== Proteins recovered with tagged ADAR1 p150 versus a GFP control in interferon-treated human Flp-In T-REx 293 cells ==

ADAR1 p150 is the interferon-inducible, largely cytoplasmic isoform of the enzyme that edits adenosine to inosine in double-stranded RNA. Flp-In T-REx 293 cells expressing affinity-tagged p150 or tagged GFP were treated with interferon, and the proteins co-purifying with each bait were compared.

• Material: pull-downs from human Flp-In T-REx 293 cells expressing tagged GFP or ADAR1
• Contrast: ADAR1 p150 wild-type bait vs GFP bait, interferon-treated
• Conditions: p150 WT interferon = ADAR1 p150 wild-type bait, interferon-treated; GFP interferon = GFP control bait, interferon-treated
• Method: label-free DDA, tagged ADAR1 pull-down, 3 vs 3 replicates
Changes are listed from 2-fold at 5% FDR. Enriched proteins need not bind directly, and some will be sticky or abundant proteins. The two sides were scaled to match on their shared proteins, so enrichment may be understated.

Of 224 proteins tested, 92 were enriched.

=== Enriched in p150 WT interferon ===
Gene,Name,Factor,Consistent replicates
PABPC1,Polyadenylate-binding protein 1,440x,3/3
RPL27A,Large ribosomal subunit protein uL15,130x,3/3
RPL27,Large ribosomal subunit protein eL27,41x,3/3
RPL13,Large ribosomal subunit protein eL13,29x,3/3
DDX17,Probable ATP-dependent RNA helicase DDX17,23x,3/3
HNRNPA3,Heterogeneous nuclear ribonucleoprotein A3,16x,3/3
RPS2,Small ribosomal subunit protein uS5,12x,3/3
RPS13,Small ribosomal subunit protein uS15,9.3x,3/3
RPS14,Small ribosomal subunit protein uS11,7.9x,3/3
RPL24,Large ribosomal subunit protein eL24,5.7x,3/3
RPL10,Large ribosomal subunit protein uL16,5x,3/3
RPL11,Large ribosomal subunit protein uL5,4.6x,3/3
RPS9,Small ribosomal subunit protein uS4,4.6x,3/3
RPS4X,"Small ribosomal subunit protein eS4, X isoform",4.5x,3/3
RPL17,Large ribosomal subunit protein uL22,4.3x,3/3
RPS26/RPS26P11,Small ribosomal subunit protein eS26,4.2x,3/3
TRIM28,Transcription intermediary factor 1-beta,3.6x,3/3
RPS15A,Small ribosomal subunit protein uS8,3.6x,3/3
HNRNPH1,Heterogeneous nuclear ribonucleoprotein H,3.6x,3/3
RPS11,Small ribosomal subunit protein uS17,3.4x,3/3
NPM1,Nucleophosmin,3.3x,3/3
HNRNPA1/HNRNPA1L2,Heterogeneous nuclear ribonucleoprotein A1,3.3x,3/3
PARP1,Poly [ADP-ribose] polymerase 1,3.2x,3/3
BCLAF1,Bcl-2-associated transcription factor 1,2.7x,3/3
HSPA1A/HSPA1B,Heat shock 70 kDa protein 1A,2.6x,3/3
H2AC18/H2AC20/H2AC11/…,Histone H2A type 2-A,2.4x,3/3
RPL31,Large ribosomal subunit protein eL31,2.4x,3/3
HNRNPU,Heterogeneous nuclear ribonucleoprotein U,2.3x,3/3
RPL37A,Large ribosomal subunit protein eL43,2.3x,3/3
H1-2,Histone H1.2,2.2x,3/3
HSPA8,Heat shock cognate 71 kDa protein,2.2x,3/3
ERH,Enhancer of rudimentary homolog,2.2x,3/3
RPS15,Small ribosomal subunit protein uS19,2.1x,3/3

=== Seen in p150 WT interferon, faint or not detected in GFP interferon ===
Gene name,Description,Replicates detected
ADAR,Double-stranded RNA-specific adenosine deaminase,3/3
RPL7,Large ribosomal subunit protein uL30,3/3
RPL18,Large ribosomal subunit protein eL18,3/3
RPL6,Large ribosomal subunit protein eL6,3/3
RPL12,Large ribosomal subunit protein uL11,3/3
RPL8,Large ribosomal subunit protein uL2,3/3
RPL7A,Large ribosomal subunit protein eL8,3/3
RPS6,Small ribosomal subunit protein eS6,3/3
HNRNPM,Heterogeneous nuclear ribonucleoprotein M,3/3
RPLP0/RPLP0P6,Large ribosomal subunit protein uL10,3/3
RPL3,Large ribosomal subunit protein uL3,3/3
RPL4,Large ribosomal subunit protein uL4,3/3
RPL13A,Large ribosomal subunit protein uL13,3/3
RPL29,Large ribosomal subunit protein eL29,3/3
RPL18A,Large ribosomal subunit protein eL20,3/3
RPL14,Large ribosomal subunit protein eL14,3/3
RPL15,Large ribosomal subunit protein eL15,3/3
RPL36,Large ribosomal subunit protein eL36,3/3
RPL34,Large ribosomal subunit protein eL34,3/3
RPL10A,Large ribosomal subunit protein uL1,3/3
RPL28,Large ribosomal subunit protein eL28,3/3
SRSF6,Serine/arginine-rich splicing factor 6,3/3
RPL21,Large ribosomal subunit protein eL21,3/3
RPL19,Large ribosomal subunit protein eL19,3/3
RPL35A,Large ribosomal subunit protein eL33,3/3
RPL32,Large ribosomal subunit protein eL32,3/3
RPS3A,Small ribosomal subunit protein eS1,3/3
RPL5,Large ribosomal subunit protein uL18,3/3
SRSF2,Serine/arginine-rich splicing factor 2,3/3
ILF3,Interleukin enhancer-binding factor 3,3/3
SRSF1,Serine/arginine-rich splicing factor 1,3/3
RPLP1,Large ribosomal subunit protein P1,3/3
DDX21,Nucleolar RNA helicase 2,3/3
YBX1,Y-box-binding protein 1,3/3
RPL22L1,Ribosomal protein eL22-like,3/3
FXR2,RNA-binding protein FXR2,3/3
DHX30,ATP-dependent RNA helicase DHX30,3/3
ILF2,Interleukin enhancer-binding factor 2,3/3
SRSF5,Serine/arginine-rich splicing factor 5,3/3
HNRNPF,Heterogeneous nuclear ribonucleoprotein F,3/3
PGAM5,"Serine/threonine-protein phosphatase PGAM5, mitochondrial",3/3
DHX9,ATP-dependent RNA helicase A,3/3
STAU1,Double-stranded RNA-binding protein Staufen homolog 1,3/3
IGF2BP1,Insulin-like growth factor 2 mRNA-binding protein 1,3/3
NOP2,28S rRNA (cytosine(4447)-C(5))-methyltransferase,3/3
CHLSN,Protein cholesin,3/3
FBL,rRNA 2'-O-methyltransferase fibrillarin,3/3
HNRNPA0,Heterogeneous nuclear ribonucleoprotein A0,3/3
SRSF3,Serine/arginine-rich splicing factor 3,3/3
HNRNPC/HNRNPCL1/HNRNPCL3/…,Heterogeneous nuclear ribonucleoproteins C1/C2,3/3
SRRM1,Serine/arginine repetitive matrix protein 1,3/3
U2AF1,Splicing factor U2AF 35 kDa subunit,3/3
BRIX1,Ribosome biogenesis protein BRX1 homolog,3/3
RRP1B,Ribosomal RNA processing protein 1 homolog B,3/3
SYNCRIP,Heterogeneous nuclear ribonucleoprotein Q,3/3
FMR1,Fragile X messenger ribonucleoprotein 1,3/3
EBNA1BP2,Probable rRNA-processing protein EBP2,3/3
MYEF2,Myelin expression factor 2,3/3
U2AF2,Splicing factor U2AF 65 kDa subunit,3/3

PABPC1, ribosomal proteins, DDX17 and hnRNPs lead the enriched set. The double-stranded RNA-binding protein Staufen-1 and hnRNP M were detected only with the ADAR1 bait. Much of this set likely associates through RNA.